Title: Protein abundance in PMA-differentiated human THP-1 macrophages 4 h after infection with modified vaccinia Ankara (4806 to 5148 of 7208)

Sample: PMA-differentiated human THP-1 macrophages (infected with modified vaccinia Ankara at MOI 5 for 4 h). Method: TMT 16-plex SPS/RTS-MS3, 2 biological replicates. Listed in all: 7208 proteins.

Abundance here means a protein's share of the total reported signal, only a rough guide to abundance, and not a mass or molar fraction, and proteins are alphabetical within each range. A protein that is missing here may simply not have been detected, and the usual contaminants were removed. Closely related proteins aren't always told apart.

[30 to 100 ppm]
  AAMDC – Mth938 domain-containing protein
  AAR2 – Protein AAR2 homolog
  ABCB1 – ATP-dependent translocase ABCB1
  ABCC1 – Multidrug resistance-associated protein 1
  ABL2 – Tyrosine-protein kinase ABL2
  ABTB1 – Ankyrin repeat and BTB/POZ domain-containing protein 1
  ACAA1 – 3-ketoacyl-CoA thiolase, peroxisomal
  ACBD6 – Acyl-CoA-binding domain-containing protein 6
  ADA – Adenosine deaminase
  ADO – 2-aminoethanethiol dioxygenase
  AGFG1 – Arf-GAP domain and FG repeat-containing protein 1
  AKAP10 – A-kinase anchor protein 10, mitochondrial
  AKAP7 – A-kinase anchor protein 7 isoform gamma
  ALKBH8 – tRNA (carboxymethyluridine(34)-5-O)-methyltransferase ALKBH8
  ANKRD28 – Serine/threonine-protein phosphatase 6 regulatory ankyrin repeat subunit A
  ANKRD50 – Ankyrin repeat domain-containing protein 50
  ANKRD54 – Ankyrin repeat domain-containing protein 54
  ANTXR2 – Anthrax toxin receptor 2
  ANXA3 – Annexin A3
  APOL2 – Apolipoprotein L2
  ARHGEF10L – Rho guanine nucleotide exchange factor 10-like protein
  ARL6IP1 – ADP-ribosylation factor-like protein 6-interacting protein 1
  ARL6IP5 – PRA1 family protein 3
  ARMC10 – Armadillo repeat-containing protein 10
  ARSD – Arylsulfatase D
  ASAP2 – Arf-GAP with SH3 domain, ANK repeat and PH domain-containing protein 2
  ATAD2 – ATPase family AAA domain-containing protein 2
  ATG2A – Autophagy-related protein 2 homolog A
  B2M – Beta-2-microglobulin
  B3GALT6 – Beta-1,3-galactosyltransferase 6
  B3GNT2 – N-acetyllactosaminide beta-1,3-N-acetylglucosaminyltransferase 2
  BANP – Protein BANP
  BCAR1 – Breast cancer anti-estrogen resistance protein 1
  BLOC1S1 – Biogenesis of lysosome-related organelles complex 1 subunit 1
  BLZF1 – Golgin-45
  BMP1 – Bone morphogenetic protein 1
  BOD1 – Biorientation of chromosomes in cell division protein 1
  C1GALT1C1 – C1GALT1-specific chaperone 1
  C1orf198 – Uncharacterized protein C1orf198
  C2orf76 – UPF0538 protein C2orf76
  CAAP1 – Caspase activity and apoptosis inhibitor 1
  CAMK2B – Calcium/calmodulin-dependent protein kinase type II subunit beta
  CASP4 – Caspase-4
  CCNL2 – Cyclin-L2
  CD55 – Complement decay-accelerating factor
  CD59 – CD59 glycoprotein
  CDK8 – Cyclin-dependent kinase 8
  CEP63 – Centrosomal protein of 63 kDa
  CHCHD4 – Mitochondrial intermembrane space import and assembly protein 40
  CIC – Protein capicua homolog
  CLDND1 – Claudin domain-containing protein 1
  CMC1 – COX assembly mitochondrial protein homolog
  CNBP – CCHC-type zinc finger nucleic acid binding protein
  CNOT11 – CCR4-NOT transcription complex subunit 11
  COL3A1 – Collagen alpha-1(III) chain
  COL6A3 – Collagen alpha-3(VI) chain
  COPS7B – COP9 signalosome complex subunit 7b
  COX7A2L – Cytochrome c oxidase subunit 7A2-like, mitochondrial
  CPNE5 – Copine-5
  CREG1 – Protein CREG1
  CRIPT – Cysteine-rich PDZ-binding protein
  CRTC3 – CREB-regulated transcription coactivator 3
  CTSS – Cathepsin S
  CWC27 – Spliceosome-associated protein CWC27 homolog
  DAGLA – Diacylglycerol lipase-alpha
  DCAF13 – DDB1- and CUL4-associated factor 13
  DDHD2 – Triacylglycerol hydrolase DDHD2
  DESI1 – Desumoylating isopeptidase 1
  DHX33 – ATP-dependent RNA helicase DHX33
  DNAAF10 – Dynein axonemal assembly factor 10
  DNAJB12 – DnaJ homolog subfamily B member 12
  DNPEP – Aspartyl aminopeptidase
  DOHH – Deoxyhypusine hydroxylase
  DPY30 – Protein dpy-30 homolog
  DVL3 – Segment polarity protein dishevelled homolog DVL-3
  DYNC2H1 – Cytoplasmic dynein 2 heavy chain 1
  DYSF – Dysferlin
  EIF3K – Eukaryotic translation initiation factor 3 subunit K
  EIF4ENIF1 – Eukaryotic translation initiation factor 4E transporter
  EMSY – BRCA2-interacting transcriptional repressor EMSY
  ENDOD1 – Endonuclease domain-containing 1 protein
  ENTR1 – Endosome-associated-trafficking regulator 1
  ENY2 – Transcription and mRNA export factor ENY2
  EOGT – EGF domain-specific O-linked N-acetylglucosamine transferase
  EPC1 – Enhancer of polycomb homolog 1
  EXT2 – Exostosin-2
  EZH2 – Histone-lysine N-methyltransferase EZH2
  FADS3 – Fatty acid desaturase 3
  FAM20B – Glycosaminoglycan xylosylkinase
  FAM3A – Protein FAM3A
  FASTKD3 – FAST kinase domain-containing protein 3, mitochondrial
  FASTKD5 – FAST kinase domain-containing protein 5, mitochondrial
  FBN2 – Fibrillin-2
  FCHSD2 – F-BAR and double SH3 domains protein 2
  FES – Tyrosine-protein kinase Fes/Fps
  FGFR1OP2 – FGFR1 oncogene partner 2
  FHIP1B – FHF complex subunit HOOK-interacting protein 1B
  FTH1 – Ferritin heavy chain
  FTSJ1 – tRNA (cytidine(32)/guanosine(34)-2'-O)-methyltransferase
  FUNDC2 – FUN14 domain-containing protein 2
  FYTTD1 – UAP56-interacting factor
  GALNS – N-acetylgalactosamine-6-sulfatase
  GALNT6 – Polypeptide N-acetylgalactosaminyltransferase 6
  GAN – Gigaxonin
  GATC – Glutamyl-tRNA(Gln) amidotransferase subunit C, mitochondrial
  GDPGP1 – GDP-D-glucose phosphorylase 1
  GIMAP2 – GTPase IMAP family member 2
  GIPC1 – PDZ domain-containing protein GIPC1
  GLIS3 – Zinc finger protein GLIS3
  GOLGA1 – Golgin subfamily A member 1
  GOLGA7 – Golgin subfamily A member 7
  GOSR2 – Golgi SNAP receptor complex member 2
  GPAT4 – Glycerol-3-phosphate acyltransferase 4
  GPBP1L1 – Vasculin-like protein 1
  GPC3 – Glypican-3
  GRAMD1C – Protein Aster-C
  GSAP – Gamma-secretase-activating protein
  GSTCD – Glutathione S-transferase C-terminal domain-containing protein
  GTF2A2 – Transcription initiation factor IIA subunit 2
  GXYLT1 – Glucoside xylosyltransferase 1
  HAUS5 – HAUS augmin-like complex subunit 5
  HDAC8 – Histone deacetylase 8
  HRAS – GTPase HRas
  HTRA3 – Serine protease HTRA3
  HYCC2 – Hyccin 2
  ICA1 – Islet cell autoantigen 1
  IFRD2 – Interferon-related developmental regulator 2
  INTS6L – Integrator complex subunit 6-like
  IQGAP3 – Ras GTPase-activating-like protein IQGAP3
  IRAK1 – Interleukin-1 receptor-associated kinase 1
  IRF2BP1 – Interferon regulatory factor 2-binding protein 1
  ISY1 – Pre-mRNA-splicing factor ISY1 homolog
  ITM2B – Integral membrane protein 2B
  KAT8 – Histone acetyltransferase KAT8
  KATNB1 – Katanin p80 WD40 repeat-containing subunit B1
  KHNYN – Protein KHNYN
  KLHL4 – Kelch-like protein 4
  KMT2C – Histone-lysine N-methyltransferase 2C
  LATS1 – Serine/threonine-protein kinase LATS1
  LIAT1 – Protein LIAT1
  LRP8 – Low-density lipoprotein receptor-related protein 8
  LSM12 – Protein LSM12
  MAGED1 – Melanoma-associated antigen D1
  MAP3K6 – Mitogen-activated protein kinase kinase kinase 6
  MAP4K2 – Mitogen-activated protein kinase kinase kinase kinase 2
  MAPDA – N6-Methyl-AMP deaminase
  MAPK12 – Mitogen-activated protein kinase 12
  MAPK8IP3 – C-Jun-amino-terminal kinase-interacting protein 3
  MARCHF5 – E3 ubiquitin-protein ligase MARCHF5
  MARK3 – MAP/microtubule affinity-regulating kinase 3
  MARS2 – Methionine--tRNA ligase, mitochondrial
  MAST2 – Microtubule-associated serine/threonine-protein kinase 2
  MED14 – Mediator of RNA polymerase II transcription subunit 14
  MED30 – Mediator of RNA polymerase II transcription subunit 30
  MERTK – Tyrosine-protein kinase Mer
  MFF – Mitochondrial fission factor
  MGAT4B – Alpha-1,3-mannosyl-glycoprotein 4-beta-N-acetylglucosaminyltransferase B
  MGST1 – Microsomal glutathione S-transferase 1
  MMP19 – Matrix metalloproteinase-19
  MPDU1 – Mannose-P-dolichol utilization defect 1 protein
  MPHOSPH8 – M-phase phosphoprotein 8
  MRPL10 – Large ribosomal subunit protein uL10m
  MRPL23 – Large ribosomal subunit protein uL23m
  MRPL43 – Large ribosomal subunit protein mL43
  MRPL54 – Large ribosomal subunit protein mL54
  MRPS15 – Small ribosomal subunit protein uS15m
  MRPS18B – Small ribosomal subunit protein mS40
  MRTFB – Myocardin-related transcription factor B
  MSL1 – Male-specific lethal 1 homolog
  MT-ATP6 – ATP synthase F(0) complex subunit a
  MT2A – Metallothionein-2
  MTFP1 – Mitochondrial fission process protein 1
  MTMR8 – Phosphatidylinositol-3,5-bisphosphate 3-phosphatase MTMR8
  MTRES1 – Mitochondrial transcription rescue factor 1
  MVB12A – Multivesicular body subunit 12A
  MZT2A – Mitotic-spindle organizing protein 2A
  NAB1 – NGFI-A-binding protein 1
  NAB2 – NGFI-A-binding protein 2
  NARS2 – Asparaginyl-tRNA synthetase
  NCOA4 – Nuclear receptor coactivator 4
  NDRG1 – Protein NDRG1
  NEDD4L – E3 ubiquitin-protein ligase NEDD4-like
  NFATC2IP – NFATC2-interacting protein
  NFKBIZ – NF-kappa-B inhibitor zeta
  NIPSNAP1 – Protein NipSnap homolog 1
  NLRC4 – NLR family CARD domain-containing protein 4
  NOL7 – U3 small nucleolar RNA-associated protein NOL7
  NOPCHAP1 – NOP protein chaperone 1
  NR2C2 – Nuclear receptor subfamily 2 group C member 2
  NSMCE2 – E3 SUMO-protein ligase NSE2
  NSMCE3 – Non-structural maintenance of chromosomes element 3 homolog
  NSUN6 – tRNA (cytosine(72)-C(5))-methyltransferase NSUN6
  NT5C – 5'(3')-deoxyribonucleotidase, cytosolic type
  NUB1 – NEDD8 ultimate buster 1
  NUDT14 – Uridine diphosphate glucose pyrophosphatase NUDT14
  NUS1 – Dehydrodolichyl diphosphate synthase complex subunit NUS1
  ODF2 – Outer dense fiber protein 2
  OPG075 – Glutaredoxin-1 from Vaccinia virus
  OPG101 – Thymidine kinase from Vaccinia virus
  OVCA2 – Esterase OVCA2
  PAK4 – Serine/threonine-protein kinase PAK 4
  PALD1 – Paladin
  PARP8 – Protein mono-ADP-ribosyltransferase PARP8
  PBX3 – Pre-B-cell leukemia transcription factor 3
  PHF20L1 – PHD finger protein 20-like protein 1
  PIPOX – Peroxisomal sarcosine oxidase
  PLEKHM1 – Pleckstrin homology domain-containing family M member 1
  PLPP6 – Polyisoprenoid diphosphate/phosphate phosphohydrolase PLPP6
  PM20D2 – Xaa-Arg dipeptidase
  POGLUT1 – Protein O-glucosyltransferase 1
  POLA2 – DNA polymerase alpha subunit B
  POLG2 – DNA polymerase subunit gamma-2
  PON2 – Serum paraoxonase/arylesterase 2
  POP4 – Ribonuclease P protein subunit p29
  POSTN – Periostin
  POU2F1 – POU domain, class 2, transcription factor 1
  PPARD – Peroxisome proliferator-activated receptor delta
  PPFIBP2 – Liprin-beta-2
  PPIL2 – RING-type E3 ubiquitin-protein ligase PPIL2
  PPIL3 – Peptidyl-prolyl cis-trans isomerase-like 3
  PPP1R3G – Protein phosphatase 1 regulatory subunit 3G
  PPP2R3A – Serine/threonine-protein phosphatase 2A regulatory subunit B'' subunit alpha
  PQBP1 – Polyglutamine-binding protein 1
  PRKACB – cAMP-dependent protein kinase catalytic subunit beta
  PRKAR1B – cAMP-dependent protein kinase type I-beta regulatory subunit
  PTDSS2 – Phosphatidylserine synthase 2
  PTMA – Prothymosin alpha
  PTPN2 – Tyrosine-protein phosphatase non-receptor type 2
  PTRH1 – Peptidyl-tRNA hydrolase
  QSER1 – Glutamine and serine-rich protein 1
  R3HDM1 – R3H domain-containing protein 1
  RAB12 – Ras-related protein Rab-12
  RAB3D – Ras-related protein Rab-3D
  RAB8A – Ras-related protein Rab-8A
  RABEPK – Rab9 effector protein with kelch motifs
  RABL3 – Rab-like protein 3
  RAD17 – Cell cycle checkpoint protein RAD17
  RALA – Ras-related protein Ral-A
  RALGPS2 – Ras-specific guanine nucleotide-releasing factor RalGPS2
  RBL2 – Retinoblastoma-like protein 2
  RHOT1 – Mitochondrial Rho GTPase 1
  RINL – Ras and Rab interactor-like protein
  RNF135 – E3 ubiquitin-protein ligase RNF135
  RNF149 – E3 ubiquitin-protein ligase RNF149
  RPA2 – Replication protein A 32 kDa subunit
  RPE – Ribulose-phosphate 3-epimerase
  RRM2 – Ribonucleoside-diphosphate reductase subunit M2
  RRP8 – Ribosomal RNA-processing protein 8
  RSBN1L – Lysine-specific demethylase RSBN1L
  RSRC1 – Serine/Arginine-related protein 53
  RTF2 – Replication termination factor 2
  RWDD4 – RWD domain-containing protein 4
  SAAL1 – Protein SAAL1
  SAP130 – Histone deacetylase complex subunit SAP130
  SCIN – Scinderin
  SDC2 – Syndecan-2
  SDCCAG8 – Serologically defined colon cancer antigen 8
  SEC14L1 – SEC14-like protein 1
  SENP3 – Sentrin-specific protease 3
  SERAC1 – Protein SERAC1
  SERPINI1 – Neuroserpin
  SESTD1 – SEC14 domain and spectrin repeat-containing protein 1
  SETD2 – Histone-lysine N-methyltransferase SETD2
  SFXN2 – Sideroflexin-2
  SH3BP5 – SH3 domain-binding protein 5
  SLC25A15 – Mitochondrial ornithine transporter 1
  SLC5A6 – Sodium-dependent multivitamin transporter
  SMAD5 – Mothers against decapentaplegic homolog 5
  SMAP1 – Stromal membrane-associated protein 1
  SMG5 – Nonsense-mediated mRNA decay factor SMG5
  SMG9 – Nonsense-mediated mRNA decay factor SMG9
  SMIM20 – Small integral membrane protein 20
  SMOX – Spermine oxidase
  SNRNP27 – U4/U6.U5 small nuclear ribonucleoprotein 27 kDa protein
  SNU13 – NHP2-like protein 1
  SP140L – Nuclear body protein SP140-like protein
  SPAG7 – Sperm-associated antigen 7
  SRC – Proto-oncogene tyrosine-protein kinase Src
  ST3GAL6 – Type 2 lactosamine alpha-2,3-sialyltransferase
  STARD7 – StAR-related lipid transfer protein 7, mitochondrial
  STARD8 – StAR-related lipid transfer protein 8
  STK17B – Serine/threonine-protein kinase 17B
  STX17 – Syntaxin-17
  SUCO – SUN domain-containing ossification factor
  SUPT20H – Transcription factor SPT20 homolog
  SURF4 – Surfeit locus protein 4
  SYNM – Synemin
  SYPL1 – Synaptophysin-like protein 1
  SZT2 – KICSTOR complex protein SZT2
  TAF2 – Transcription initiation factor TFIID subunit 2
  TAPBP – Tapasin
  TBC1D4 – TBC1 domain family member 4
  TBP – TATA-box-binding protein
  TCEAL3 – Transcription elongation factor A protein-like 3
  TCF20 – Transcription factor 20
  TDP1 – Tyrosyl-DNA phosphodiesterase 1
  TENT4B – Terminal nucleotidyltransferase 4B
  THEM4 – Acyl-coenzyme A thioesterase THEM4
  TIMM21 – Mitochondrial import inner membrane translocase subunit Tim21
  TIMM22 – Mitochondrial import inner membrane translocase subunit Tim22
  TIMM8A – Mitochondrial import inner membrane translocase subunit Tim8 A
  TLR6 – Toll-like receptor 6
  TMEM165 – Putative divalent cation/proton antiporter TMEM165
  TMPPE – Transmembrane protein with metallophosphoesterase domain
  TMX4 – Thioredoxin-related transmembrane protein 4
  TPRN – Taperin
  TRABD – TraB domain-containing protein
  TRADD – Tumor necrosis factor receptor type 1-associated DEATH domain protein
  TRAPPC3 – Trafficking protein particle complex subunit 3
  TRIM65 – E3 ubiquitin-protein ligase TRIM65
  TRMT10A – tRNA methyltransferase 10 homolog A
  TRMT112 – Multifunctional methyltransferase subunit TRM112-like protein
  TRMT61B – tRNA (adenine(58)-N(1))-methyltransferase, mitochondrial
  TRUB1 – Pseudouridylate synthase TRUB1
  TTC9C – Tetratricopeptide repeat protein 9C
  TUT1 – Speckle targeted PIP5K1A-regulated poly(A) polymerase
  UBE2H – Ubiquitin-conjugating enzyme E2 H
  UBIAD1 – UbiA prenyltransferase domain-containing protein 1
  UBQLN2 – Ubiquilin-2
  UFSP2 – Ufm1-specific protease 2
  UGCG – Ceramide glucosyltransferase
  ULK3 – Serine/threonine-protein kinase ULK3
  UNC119B – Protein unc-119 homolog B
  UNC13B – Protein unc-13 homolog B
  UNC13D – Protein unc-13 homolog D
  UQCC6 – Ubiquinol-cytochrome c reductase complex assembly factor 6
  UTP25 – U3 small nucleolar RNA-associated protein 25 homolog
  VPS37B – Vacuolar protein sorting-associated protein 37B
  VPS72 – Vacuolar protein sorting-associated protein 72 homolog
  VRK3 – Serine/threonine-protein kinase VRK3
  WDFY2 – WD repeat and FYVE domain-containing protein 2
  WDR73 – Integrator complex assembly factor WDR73
  WDR89 – WD repeat-containing protein 89
  WRN – Bifunctional 3'-5' exonuclease/ATP-dependent helicase WRN
  YBEY – Endoribonuclease YbeY
  YEATS2 – YEATS domain-containing protein 2
  YPEL5 – Protein yippee-like 5
  ZDHHC5 – Palmitoyltransferase ZDHHC5
  ZNF277 – Zinc finger protein 277
  ZNF407 – Zinc finger protein 407
  ZNF512B – Zinc finger protein 512B
  ZNF532 – Zinc finger protein 532
  ZNF646 – Zinc finger protein 646